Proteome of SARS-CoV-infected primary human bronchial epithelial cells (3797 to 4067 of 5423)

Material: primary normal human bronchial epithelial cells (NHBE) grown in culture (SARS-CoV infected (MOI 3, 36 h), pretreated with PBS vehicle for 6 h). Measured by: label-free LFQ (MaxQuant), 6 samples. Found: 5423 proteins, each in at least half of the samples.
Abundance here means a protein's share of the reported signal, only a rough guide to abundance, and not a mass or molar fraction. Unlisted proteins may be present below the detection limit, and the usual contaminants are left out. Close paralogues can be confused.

rank	gene	protein_id	protein_name	matched_species	amount (ppm)	detected_in
3797	PARN	O95453	Poly(A)-specific ribonuclease PARN	Homo sapiens	7.3	6/6
3798	FAM118B	Q9BPY3	Protein FAM118B	Homo sapiens	7.3	6/6
3799	SLC25A12	O75746	Electrogenic aspartate/glutamate antiporter SLC25A12, mitochondrial	Homo sapiens	7.3	6/6
3800	COPS7B	Q9H9Q2	COP9 signalosome complex subunit 7b	Homo sapiens	7.3	6/6
3801	GALNS	P34059	N-acetylgalactosamine-6-sulfatase	Homo sapiens	7.3	6/6
3802	CTSL	P07711	Procathepsin L	Homo sapiens	7.3	6/6
3803	CTSH	P09668	Pro-cathepsin H	Homo sapiens	7.3	6/6
3804	CWC27	Q6UX04	Spliceosome-associated protein CWC27 homolog	Homo sapiens	7.3	6/6
3805	GPCPD1	Q9NPB8	Glycerophosphocholine phosphodiesterase GPCPD1	Homo sapiens	7.3	6/6
3806	PROCR	Q9UNN8	Endothelial protein C receptor	Homo sapiens	7.3	6/6
3807	FTSJ3	Q8IY81	pre-rRNA 2'-O-ribose RNA methyltransferase FTSJ3	Homo sapiens	7.3	6/6
3808	PTDSS1	P48651	Phosphatidylserine synthase 1	Homo sapiens	7.3	6/6
3809	SLC39A10	Q9ULF5	Zinc transporter ZIP10	Homo sapiens	7.3	6/6
3810	SMARCB1	Q12824	SWI/SNF-related matrix-associated actin-dependent regulator of chromatin subfamily B member 1	Homo sapiens	7.3	6/6
3811	PANX1	Q96RD7	Pannexin-1	Homo sapiens	7.3	6/6
3812	RXRA	P19793	Retinoic acid receptor RXR-alpha	Homo sapiens	7.2	6/6
3813	ACADSB	P45954	Short/branched chain specific acyl-CoA dehydrogenase, mitochondrial	Homo sapiens	7.2	6/6
3814	TBK1	Q9UHD2	Serine/threonine-protein kinase TBK1	Homo sapiens	7.2	6/6
3815	CCNDBP1	O95273	Cyclin-D1-binding protein 1	Homo sapiens	7.2	5/6
3816	SIGMAR1	Q99720	Sigma non-opioid intracellular receptor 1	Homo sapiens	7.2	6/6
3817	ATP5MF	P56134	ATP synthase F(0) complex subunit f, mitochondrial	Homo sapiens	7.2	6/6
3818	URI1	O94763	Unconventional prefoldin RPB5 interactor 1	Homo sapiens	7.2	6/6
3819	AGPAT5	Q9NUQ2	1-acyl-sn-glycerol-3-phosphate acyltransferase epsilon	Homo sapiens	7.2	6/6
3820	CUL5	Q93034	Cullin-5	Homo sapiens	7.2	6/6
3821	NDUFC1	O43677	NADH dehydrogenase [ubiquinone] 1 subunit C1, mitochondrial	Homo sapiens	7.2	6/6
3822	CARD6	Q9BX69	Caspase recruitment domain-containing protein 6	Homo sapiens	7.2	6/6
3823	CUTC	Q9NTM9	Copper homeostasis protein cutC homolog	Homo sapiens	7.2	6/6
3824	COG8	Q96MW5	Conserved oligomeric Golgi complex subunit 8	Homo sapiens	7.1	6/6
3825	CRTAP	O75718	Cartilage-associated protein	Homo sapiens	7.1	6/6
3826	NFXL1	Q6ZNB6	NF-X1-type zinc finger protein NFXL1	Homo sapiens	7.1	6/6
3827	EPCAM	P16422	Epithelial cell adhesion molecule	Homo sapiens	7.1	6/6
3828	MRPL11	Q9Y3B7	Large ribosomal subunit protein uL11m	Homo sapiens	7.1	6/6
3829	RABL3	Q5HYI8	Rab-like protein 3	Homo sapiens	7.1	6/6
3830	MICU1	Q9BPX6	Calcium uptake protein 1, mitochondrial	Homo sapiens	7.1	6/6
3831	GALT	P07902	Galactose-1-phosphate uridylyltransferase	Homo sapiens	7.1	6/6
3832	ZSCAN18	Q8TBC5	Zinc finger and SCAN domain-containing protein 18	Homo sapiens	7.1	6/6
3833	SPPL2A	Q8TCT8	Signal peptide peptidase-like 2A	Homo sapiens	7.1	6/6
3834	STEAP4	Q687X5	Metalloreductase STEAP4	Homo sapiens	7.1	6/6
3835	SUPV3L1	Q8IYB8	ATP-dependent RNA helicase SUPV3L1, mitochondrial	Homo sapiens	7.1	6/6
3836	CD274	Q9NZQ7	Programmed cell death 1 ligand 1	Homo sapiens	7.1	6/6
3837	PITPNM1	O00562	Membrane-associated phosphatidylinositol transfer protein 1	Homo sapiens	7.1	6/6
3838	SLC1A5	Q15758	Neutral amino acid transporter B(0)	Homo sapiens	7.1	6/6
3839	NF2	P35240	Merlin	Homo sapiens	7.1	6/6
3840	MTRR	Q9UBK8	Methionine synthase reductase	Homo sapiens	7.1	6/6
3841	KTI12	Q96EK9	Protein KTI12 homolog	Homo sapiens	7.1	6/6
3842	PI4KA	P42356	Phosphatidylinositol 4-kinase alpha	Homo sapiens	7.1	6/6
3843	BLOC1S2	Q6QNY1	Biogenesis of lysosome-related organelles complex 1 subunit 2	Homo sapiens	7.1	6/6
3844	VPS13A	Q96RL7	Intermembrane lipid transfer protein VPS13A	Homo sapiens	7	6/6
3845	CFDP1	Q9UEE9	Craniofacial development protein 1	Homo sapiens	7	6/6
3846	TVP23C/TVP23B	Q96ET8	Golgi apparatus membrane protein TVP23 homolog C	Homo sapiens	7	6/6
3847	MCM6	Q14566	DNA replication licensing factor MCM6	Homo sapiens	7	6/6
3848	RPRD2	Q5VT52	Regulation of nuclear pre-mRNA domain-containing protein 2	Homo sapiens	7	6/6
3849	TICAM1	Q8IUC6	TIR domain-containing adapter molecule 1	Homo sapiens	7	6/6
3850	CNOT7	Q9UIV1	CCR4-NOT transcription complex subunit 7	Homo sapiens	7	6/6
3851	PTPN2	P17706	Tyrosine-protein phosphatase non-receptor type 2	Homo sapiens	7	6/6
3852	RBBP6	Q7Z6E9	E3 ubiquitin-protein ligase RBBP6	Homo sapiens	7	6/6
3853	PAPSS2	O95340	Bifunctional 3'-phosphoadenosine 5'-phosphosulfate synthase 2	Homo sapiens	7	6/6
3854	SZRD1	Q7Z422	SUZ RNA-binding domain-containing	Homo sapiens	7	6/6
3855	MRPL45	Q9BRJ2	Large ribosomal subunit protein mL45	Homo sapiens	7	6/6
3856	CNOT3	O75175	CCR4-NOT transcription complex subunit 3	Homo sapiens	7	6/6
3857	KRTCAP3	Q53RY4	Keratinocyte-associated protein 3	Homo sapiens	7	6/6
3858	IER3IP1	Q9Y5U9	Immediate early response 3-interacting protein 1	Homo sapiens	7	6/6
3859	CNOT10	Q9H9A5	CCR4-NOT transcription complex subunit 10	Homo sapiens	7	6/6
3860	ABR	Q12979	Active breakpoint cluster region-related protein	Homo sapiens	7	6/6
3861	MTSS1	O43312	Protein MTSS 1	Homo sapiens	7	6/6
3862	MB21D2	Q8IYB1	Nucleotidyltransferase MB21D2	Homo sapiens	6.9	6/6
3863	AMFR	Q9UKV5	E3 ubiquitin-protein ligase AMFR	Homo sapiens	6.9	5/6
3864	DDX54	Q8TDD1	ATP-dependent RNA helicase DDX54	Homo sapiens	6.9	6/6
3865	BLOC1S4	Q9NUP1	Biogenesis of lysosome-related organelles complex 1 subunit 4	Homo sapiens	6.9	6/6
3866	GSTM1	P09488	Glutathione S-transferase Mu 1	Homo sapiens	6.9	4/6
3867	SMAD5	Q99717	Mothers against decapentaplegic homolog 5	Homo sapiens	6.9	6/6
3868	MTMR12	Q9C0I1	Myotubularin-related protein 12	Homo sapiens	6.9	6/6
3869	SMURF2	Q9HAU4	E3 ubiquitin-protein ligase SMURF2	Homo sapiens	6.9	6/6
3870	NME3	Q13232	Nucleoside diphosphate kinase 3	Homo sapiens	6.9	6/6
3871	DCP1A	Q9NPI6	mRNA-decapping enzyme 1A	Homo sapiens	6.9	6/6
3872	CLNS1A	P54105	Methylosome subunit pICln	Homo sapiens	6.9	6/6
3873	MYEF2	Q9P2K5	Myelin expression factor 2	Homo sapiens	6.9	6/6
3874	PUS7	Q96PZ0	Pseudouridylate synthase 7 homolog	Homo sapiens	6.9	6/6
3875	PPP1R10	Q96QC0	Serine/threonine-protein phosphatase 1 regulatory subunit 10	Homo sapiens	6.9	6/6
3876	TMX4	Q9H1E5	Thioredoxin-related transmembrane protein 4	Homo sapiens	6.9	6/6
3877	RCOR1/RCOR3	Q9UKL0	REST corepressor 1	Homo sapiens	6.9	6/6
3878	TRAPPC11	Q7Z392	Trafficking protein particle complex subunit 11	Homo sapiens	6.9	6/6
3879	NMNAT1	Q9HAN9	Nicotinamide/nicotinic acid mononucleotide adenylyltransferase 1	Homo sapiens	6.8	6/6
3880	OTUD6B	Q8N6M0	Deubiquitinase OTUD6B	Homo sapiens	6.8	6/6
3881	MCM2	P49736	DNA replication licensing factor MCM2	Homo sapiens	6.8	5/6
3882	ARHGAP18	Q8N392	Rho GTPase-activating protein 18	Homo sapiens	6.8	6/6
3883	CPEB2	Q7Z5Q1	Cytoplasmic polyadenylation element-binding protein 2	Homo sapiens	6.8	6/6
3884	CCS	O14618	Copper chaperone for superoxide dismutase	Homo sapiens	6.8	6/6
3885	EPB41	P11171	Protein 4.1	Homo sapiens	6.8	6/6
3886	WIPI2	Q9Y4P8	WD repeat domain phosphoinositide-interacting protein 2	Homo sapiens	6.8	6/6
3887	FAR1	Q8WVX9	Fatty acyl-CoA reductase 1	Homo sapiens	6.8	6/6
3888	TJP3	O95049	Tight junction protein ZO-3	Homo sapiens	6.8	6/6
3889	PNKP	Q96T60	Bifunctional polynucleotide phosphatase/kinase	Homo sapiens	6.7	6/6
3890	DAGLB	Q8NCG7	Diacylglycerol lipase-beta	Homo sapiens	6.7	6/6
3891	TRAPPC9	Q96Q05	Trafficking protein particle complex subunit 9	Homo sapiens	6.7	6/6
3892	RIPK4	P57078	Receptor-interacting serine/threonine-protein kinase 4	Homo sapiens	6.7	5/6
3893	CDKN2AIP	Q9NXV6	CDKN2A-interacting protein	Homo sapiens	6.7	6/6
3894	DPF2	Q92785	Zinc finger protein ubi-d4	Homo sapiens	6.7	5/6
3895	UAP1L1	Q3KQV9	UDP-N-acetylhexosamine pyrophosphorylase-like protein 1	Homo sapiens	6.7	6/6
3896	NAXD	Q8IW45	ATP-dependent (S)-NAD(P)H-hydrate dehydratase	Homo sapiens	6.7	6/6
3897	GNL3	Q9BVP2	Guanine nucleotide-binding protein-like 3	Homo sapiens	6.7	6/6
3898	ABCB7	O75027	Iron-sulfur clusters transporter ABCB7, mitochondrial	Homo sapiens	6.7	6/6
3899	PLA2G4B	P0C869	Cytosolic phospholipase A2 beta	Homo sapiens	6.7	6/6
3900	NOCT	Q9UK39	Nocturnin	Homo sapiens	6.7	6/6
3901	TANK	Q92844	TRAF family member-associated NF-kappa-B activator	Homo sapiens	6.7	6/6
3902	SLC30A7	Q8NEW0	Zinc transporter 7	Homo sapiens	6.7	6/6
3903	DNAJC1	Q96KC8	DnaJ homolog subfamily C member 1	Homo sapiens	6.7	6/6
3904	DCAF13	Q9NV06	DDB1- and CUL4-associated factor 13	Homo sapiens	6.6	6/6
3905	ZDHHC13	Q8IUH4	Palmitoyltransferase ZDHHC13	Homo sapiens	6.6	6/6
3906	MUC20	Q8N307	Mucin-20	Homo sapiens	6.6	6/6
3907	BUD31	P41223	Protein BUD31 homolog	Homo sapiens	6.6	6/6
3908	ARL2BP	Q9Y2Y0	ADP-ribosylation factor-like protein 2-binding protein	Homo sapiens	6.6	6/6
3909	TNK1	Q13470	Non-receptor tyrosine-protein kinase TNK1	Homo sapiens	6.6	6/6
3910	TMEM59	Q9BXS4	Transmembrane protein 59	Homo sapiens	6.6	6/6
3911	MSH6	P52701	DNA mismatch repair protein Msh6	Homo sapiens	6.6	6/6
3912	BMP2K	Q9NSY1	BMP-2-inducible protein kinase	Homo sapiens	6.6	6/6
3913	DCTN5	Q9BTE1	Dynactin subunit 5	Homo sapiens	6.6	6/6
3914	BCL10	O95999	B-cell lymphoma/leukemia 10	Homo sapiens	6.6	6/6
3915	ALG5	Q9Y673	Dolichyl-phosphate beta-glucosyltransferase	Homo sapiens	6.6	6/6
3916	PHLDA1	Q8WV24	Pleckstrin homology-like domain family A member 1	Homo sapiens	6.6	6/6
3917	RFC5	P40937	Replication factor C subunit 5	Homo sapiens	6.6	6/6
3918	THOC1	Q96FV9	THO complex subunit 1	Homo sapiens	6.6	6/6
3919	NOP9	Q86U38	Nucleolar protein 9	Homo sapiens	6.6	6/6
3920	CCM2	Q9BSQ5	Cerebral cavernous malformations 2 protein	Homo sapiens	6.6	6/6
3921	NARS2	Q96I59	Asparaginyl-tRNA synthetase	Homo sapiens	6.6	6/6
3922	RELL1	Q8IUW5	RELT-like protein 1	Homo sapiens	6.5	6/6
3923	NECTIN2	Q92692	Nectin-2	Homo sapiens	6.5	6/6
3924	AKAP8	O43823	A-kinase anchor protein 8	Homo sapiens	6.5	6/6
3925	CPNE8	Q86YQ8	Copine-8	Homo sapiens	6.5	4/6
3926	NEK9	Q8TD19	Serine/threonine-protein kinase Nek9	Homo sapiens	6.5	6/6
3927	PARD6G	Q9BYG4	Partitioning defective 6 homolog gamma	Homo sapiens	6.5	6/6
3928	SSR3	Q9UNL2	Translocon-associated protein subunit gamma	Homo sapiens	6.5	6/6
3929	GDPD3	Q7L5L3	Lysophospholipase D GDPD3	Homo sapiens	6.5	6/6
3930	PHIP	Q8WWQ0	PH-interacting protein	Homo sapiens	6.5	6/6
3931	EIF4EBP2	Q13542	Eukaryotic translation initiation factor 4E-binding protein 2	Homo sapiens	6.5	6/6
3932	HMCES	Q96FZ2	Abasic site processing protein HMCES	Homo sapiens	6.5	6/6
3933	UBASH3B	Q8TF42	Ubiquitin-associated and SH3 domain-containing protein B	Homo sapiens	6.5	6/6
3934	MCM5	P33992	DNA replication licensing factor MCM5	Homo sapiens	6.5	6/6
3935	PTK6	Q13882	Protein-tyrosine kinase 6	Homo sapiens	6.5	6/6
3936	MCCC1	Q96RQ3	Methylcrotonoyl-CoA carboxylase subunit alpha, mitochondrial	Homo sapiens	6.5	6/6
3937	ANP32E	Q9BTT0	Acidic leucine-rich nuclear phosphoprotein 32 family member E	Homo sapiens	6.5	6/6
3938	MCRIP1	C9JLW8	Mapk-regulated corepressor-interacting protein 1	Homo sapiens	6.4	6/6
3939	TSKU	Q8WUA8	Tsukushi	Homo sapiens	6.4	6/6
3940	SDAD1	Q9NVU7	Protein SDA1 homolog	Homo sapiens	6.4	6/6
3941	AQR	O60306	RNA helicase aquarius	Homo sapiens	6.4	6/6
3942	COX17	Q14061	Cytochrome c oxidase copper chaperone	Homo sapiens	6.4	6/6
3943	TCF25	Q9BQ70	Ribosome quality control complex subunit TCF25	Homo sapiens	6.4	6/6
3944	CNKSR1	Q969H4	Connector enhancer of kinase suppressor of ras 1	Homo sapiens	6.4	6/6
3945	TSSC4	Q9Y5U2	U5 small nuclear ribonucleoprotein TSSC4	Homo sapiens	6.4	6/6
3946	HSPA2	P54652	Heat shock-related 70 kDa protein 2	Homo sapiens	6.4	6/6
3947	LZTFL1	Q9NQ48	Leucine zipper transcription factor-like protein 1	Homo sapiens	6.4	6/6
3948	ZC3H7A	Q8IWR0	Zinc finger CCCH domain-containing protein 7A	Homo sapiens	6.4	6/6
3949	NCDN	Q9UBB6	Neurochondrin	Homo sapiens	6.4	6/6
3950	RASSF6	Q6ZTQ3	Ras association domain-containing protein 6	Homo sapiens	6.4	6/6
3951	RRM1	P23921	Ribonucleoside-diphosphate reductase large subunit	Homo sapiens	6.4	6/6
3952	TIMM29	Q9BSF4	Mitochondrial import inner membrane translocase subunit Tim29	Homo sapiens	6.4	6/6
3953	YY1	P25490	Transcriptional repressor protein YY1	Homo sapiens	6.4	6/6
3954	DLG3	Q92796	Disks large homolog 3	Homo sapiens	6.4	6/6
3955	NAA20	P61599	N-alpha-acetyltransferase 20	Homo sapiens	6.4	6/6
3956	RHOF	Q9HBH0	Rho-related GTP-binding protein RhoF	Homo sapiens	6.4	6/6
3957	LSM6	P62312	U6 snRNA-associated Sm-like protein LSm6	Homo sapiens	6.4	6/6
3958	WIPI1	Q5MNZ9	WD repeat domain phosphoinositide-interacting protein 1	Homo sapiens	6.4	6/6
3959	IMP4	Q96G21	U3 small nucleolar ribonucleoprotein protein IMP4	Homo sapiens	6.4	6/6
3960	PPP2R1B	P30154	Serine/threonine-protein phosphatase 2A 65 kDa regulatory subunit A beta isoform	Homo sapiens	6.4	6/6
3961	STX17	P56962	Syntaxin-17	Homo sapiens	6.3	6/6
3962	NDRG4	Q9ULP0	Protein NDRG4	Homo sapiens	6.3	6/6
3963	RNASEL	Q05823	2-5A-dependent ribonuclease	Homo sapiens	6.3	6/6
3964	MRPL43	Q8N983	Large ribosomal subunit protein mL43	Homo sapiens	6.3	6/6
3965	MAP3K7	O43318	Mitogen-activated protein kinase kinase kinase 7	Homo sapiens	6.3	6/6
3966	FBXO7	Q9Y3I1	F-box only protein 7	Homo sapiens	6.3	6/6
3967	OXSM	Q9NWU1	3-oxoacyl-[acyl-carrier-protein] synthase, mitochondrial	Homo sapiens	6.3	6/6
3968	PRPF39	Q86UA1	Pre-mRNA-processing factor 39	Homo sapiens	6.3	6/6
3969	ATP6AP2	O75787	Renin receptor	Homo sapiens	6.3	6/6
3970	IMPACT	Q9P2X3	Protein IMPACT	Homo sapiens	6.3	6/6
3971	RCC1L	Q96I51	RCC1-like G exchanging factor-like protein	Homo sapiens	6.3	6/6
3972	RBM22	Q9NW64	Pre-mRNA-splicing factor RBM22	Homo sapiens	6.3	5/6
3973	BMS1	Q14692	Ribosome biogenesis protein BMS1 homolog	Homo sapiens	6.3	6/6
3974	SORT1	Q99523	Sortilin	Homo sapiens	6.3	6/6
3975	MSTO1	Q9BUK6	Protein misato homolog 1	Homo sapiens	6.3	6/6
3976	CYTH1	Q15438	Cytohesin-1	Homo sapiens	6.3	6/6
3977	RIGI	O95786	Antiviral innate immune response receptor RIG-I	Homo sapiens	6.3	6/6
3978	CARD19	Q96LW7	Caspase recruitment domain-containing protein 19	Homo sapiens	6.3	6/6
3979	RABGAP1L	Q5R372	Rab GTPase-activating protein 1-like	Homo sapiens	6.3	6/6
3980	SPR	P35270	Sepiapterin reductase	Homo sapiens	6.3	6/6
3981	THOC6	Q86W42	THO complex subunit 6	Homo sapiens	6.3	6/6
3982	CALCOCO2	Q13137	Calcium-binding and coiled-coil domain-containing protein 2	Homo sapiens	6.3	6/6
3983	SMC2	O95347	Structural maintenance of chromosomes protein 2	Homo sapiens	6.3	6/6
3984	ARHGAP10	A1A4S6	Rho GTPase-activating protein 10	Homo sapiens	6.3	6/6
3985	DHX32	Q7L7V1	Putative pre-mRNA-splicing factor ATP-dependent RNA helicase DHX32	Homo sapiens	6.2	6/6
3986	XRCC4	Q13426	DNA repair protein XRCC4	Homo sapiens	6.2	6/6
3987	UBR2	Q8IWV8	E3 ubiquitin-protein ligase UBR2	Homo sapiens	6.2	6/6
3988	1a	P0C6U8	Replicase polyprotein 1a	Severe acute respiratory syndrome coronavirus	6.2	6/6
3989	ASH2L	Q9UBL3	Set1/Ash2 histone methyltransferase complex subunit ASH2	Homo sapiens	6.2	6/6
3990	WDR75	Q8IWA0	WD repeat-containing protein 75	Homo sapiens	6.2	6/6
3991	LPCAT4	Q643R3	Lysophospholipid acyltransferase LPCAT4	Homo sapiens	6.2	6/6
3992	STXBP4	Q6ZWJ1	Syntaxin-binding protein 4	Homo sapiens	6.2	6/6
3993	CCDC90B	Q9GZT6	Coiled-coil domain-containing protein 90B, mitochondrial	Homo sapiens	6.2	6/6
3994	GALNT6	Q8NCL4	Polypeptide N-acetylgalactosaminyltransferase 6	Homo sapiens	6.2	6/6
3995	MAPRE3	Q9UPY8	Microtubule-associated protein RP/EB family member 3	Homo sapiens	6.2	6/6
3996	NEDD1	Q8NHV4	Protein NEDD1	Homo sapiens	6.2	6/6
3997	FBXO22	Q8NEZ5	F-box only protein 22	Homo sapiens	6.2	6/6
3998	ZNF622	Q969S3	Cytoplasmic 60S subunit biogenesis factor ZNF622	Homo sapiens	6.2	6/6
3999	PEX16	Q9Y5Y5	Peroxisomal membrane protein PEX16	Homo sapiens	6.2	6/6
4000	ARHGEF11	O15085	Rho guanine nucleotide exchange factor 11	Homo sapiens	6.2	6/6
4001	BET1L	Q9NYM9	BET1-like protein	Homo sapiens	6.2	5/6
4002	SHKBP1	Q8TBC3	SH3KBP1-binding protein 1	Homo sapiens	6.2	6/6
4003	FOSL1	P15407	Fos-related antigen 1	Homo sapiens	6.2	6/6
4004	FAM136A	Q96C01	Protein FAM136A	Homo sapiens	6.1	5/6
4005	SLC25A4	P12235	ADP/ATP translocase 1	Homo sapiens	6.1	6/6
4006	BNIP3L	O60238	BCL2/adenovirus E1B 19 kDa protein-interacting protein 3-like	Homo sapiens	6.1	6/6
4007	PKP4	Q99569	Plakophilin-4	Homo sapiens	6.1	6/6
4008	RAF1	P04049	RAF proto-oncogene serine/threonine-protein kinase	Homo sapiens	6.1	6/6
4009	AAAS	Q9NRG9	Aladin	Homo sapiens	6.1	6/6
4010	WRNIP1	Q96S55	ATPase WRNIP1	Homo sapiens	6.1	6/6
4011	PLA2G15	Q8NCC3	Lysosomal phospholipase A and acyltransferase	Homo sapiens	6.1	6/6
4012	ARID2	Q68CP9	AT-rich interactive domain-containing protein 2	Homo sapiens	6.1	6/6
4013	NLRP1	Q9C000	NACHT, LRR and PYD domains-containing protein 1	Homo sapiens	6.1	6/6
4014	RPS6KB2	Q9UBS0	Ribosomal protein S6 kinase beta-2	Homo sapiens	6	6/6
4015	RNF13	O43567	E3 ubiquitin-protein ligase RNF13	Homo sapiens	6	6/6
4016	IPO13	O94829	Importin-13	Homo sapiens	6	6/6
4017	LARP7	Q4G0J3	La-related protein 7	Homo sapiens	6	6/6
4018	ALG9	Q9H6U8	Alpha-1,2-mannosyltransferase ALG9	Homo sapiens	6	6/6
4019	NUCKS1	Q9H1E3	Nuclear ubiquitous casein and cyclin-dependent kinase substrate 1	Homo sapiens	6	6/6
4020	CDK12	Q9NYV4	Cyclin-dependent kinase 12	Homo sapiens	6	6/6
4021	TMUB1	Q9BVT8	Transmembrane and ubiquitin-like domain-containing protein 1	Homo sapiens	6	6/6
4022	GDAP2	Q9NXN4	Ganglioside-induced differentiation-associated protein 2	Homo sapiens	6	6/6
4023	PHLDA3	Q9Y5J5	Pleckstrin homology-like domain family A member 3	Homo sapiens	6	6/6
4024	PARP9	Q8IXQ6	Protein mono-ADP-ribosyltransferase PARP9	Homo sapiens	6	6/6
4025	TSC1	Q92574	Hamartin	Homo sapiens	6	6/6
4026	SCFD2	Q8WU76	Sec1 family domain-containing protein 2	Homo sapiens	6	6/6
4027	SMOC1	Q9H4F8	SPARC-related modular calcium-binding protein 1	Homo sapiens	6	6/6
4028	PPFIBP2	Q8ND30	Liprin-beta-2	Homo sapiens	6	6/6
4029	CDK4	P11802	Cyclin-dependent kinase 4	Homo sapiens	6	6/6
4030	DENND4C	Q5VZ89	DENN domain-containing protein 4C	Homo sapiens	6	6/6
4031	AGA	P20933	N(4)-(beta-N-acetylglucosaminyl)-L-asparaginase	Homo sapiens	5.9	6/6
4032	TUBGCP4	Q9UGJ1	Gamma-tubulin complex component 4	Homo sapiens	5.9	6/6
4033	ATRN	O75882	Attractin	Homo sapiens	5.9	6/6
4034	LIG3	P49916	DNA ligase 3	Homo sapiens	5.9	5/6
4035	ANKRD52	Q8NB46	Serine/threonine-protein phosphatase 6 regulatory ankyrin repeat subunit C	Homo sapiens	5.9	6/6
4036	F8A1	P23610	40-kDa huntingtin-associated protein	Homo sapiens	5.9	6/6
4037	VIRMA	Q69YN4	Protein virilizer homolog	Homo sapiens	5.9	6/6
4038	TEX10	Q9NXF1	Testis-expressed protein 10	Homo sapiens	5.9	6/6
4039	MOB2	Q70IA6	MOB kinase activator 2	Homo sapiens	5.9	6/6
4040	GPATCH8	Q9UKJ3	G patch domain-containing protein 8	Homo sapiens	5.9	6/6
4041	ADGRL2	O95490	Adhesion G protein-coupled receptor L2	Homo sapiens	5.9	6/6
4042	RPS6KA4	O75676	Ribosomal protein S6 kinase alpha-4	Homo sapiens	5.9	6/6
4043	C1orf198	Q9H425	Uncharacterized protein C1orf198	Homo sapiens	5.9	6/6
4044	MED14	O60244	Mediator of RNA polymerase II transcription subunit 14	Homo sapiens	5.9	6/6
4045	PWP2	Q15269	Periodic tryptophan protein 2 homolog	Homo sapiens	5.9	6/6
4046	CDR2L	Q86X02	Cerebellar degeneration-related protein 2-like	Homo sapiens	5.9	6/6
4047	SGTB	Q96EQ0	Small glutamine-rich tetratricopeptide repeat-containing protein beta	Homo sapiens	5.9	6/6
4048	PRPF38A	Q8NAV1	Pre-mRNA-splicing factor 38A	Homo sapiens	5.8	6/6
4049	PDE4DIP	Q5VU43	Myomegalin	Homo sapiens	5.8	6/6
4050	SACS	Q9NZJ4	Sacsin	Homo sapiens	5.8	6/6
4051	CDC26	Q8NHZ8	Anaphase-promoting complex subunit CDC26	Homo sapiens	5.8	5/6
4052	TRMT6	Q9UJA5	tRNA (adenine(58)-N(1))-methyltransferase non-catalytic subunit TRM6	Homo sapiens	5.8	6/6
4053	MBD2	Q9UBB5	Methyl-CpG-binding domain protein 2	Homo sapiens	5.8	6/6
4054	CCNK	O75909	Cyclin-K	Homo sapiens	5.8	6/6
4055	POLR1G	O15446	DNA-directed RNA polymerase I subunit RPA34	Homo sapiens	5.8	6/6
4056	SHANK2	Q9UPX8	SH3 and multiple ankyrin repeat domains protein 2	Homo sapiens	5.8	6/6
4057	CEP97	Q8IW35	Centrosomal protein of 97 kDa	Homo sapiens	5.8	6/6
4058	PBRM1	Q86U86	Protein polybromo-1	Homo sapiens	5.8	6/6
4059	IFNGR1	P15260	Interferon gamma receptor 1	Homo sapiens	5.8	6/6
4060	CCDC134	Q9H6E4	Coiled-coil domain-containing protein 134	Homo sapiens	5.8	6/6
4061	ZNF451	Q9Y4E5	E3 SUMO-protein ligase ZNF451	Homo sapiens	5.8	6/6
4062	IL36A	Q9UHA7	Interleukin-36 alpha	Homo sapiens	5.8	6/6
4063	COQ9	O75208	Ubiquinone biosynthesis protein COQ9, mitochondrial	Homo sapiens	5.7	5/6
4064	CHMP7	Q8WUX9	Charged multivesicular body protein 7	Homo sapiens	5.7	6/6
4065	NCKIPSD	Q9NZQ3	NCK-interacting protein with SH3 domain	Homo sapiens	5.7	6/6
4066	METTL13	Q8N6R0	eEF1A lysine and N-terminal methyltransferase	Homo sapiens	5.7	6/6
4067	DHX57	Q6P158	Putative ATP-dependent RNA helicase DHX57	Homo sapiens	5.7	6/6